# Cavia porcellus Uncharacterized protein (FUBP1)

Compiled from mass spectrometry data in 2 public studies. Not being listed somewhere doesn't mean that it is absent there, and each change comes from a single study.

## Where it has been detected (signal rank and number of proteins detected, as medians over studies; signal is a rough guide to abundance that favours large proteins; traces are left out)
• choroid  no. 330 of 6700 (1 study)
• retina  no. 440 of 6600 (1 study)
• sclera  no. 500 of 6100 (1 study)
• cochlea  no. 910 of 1300 (1 study)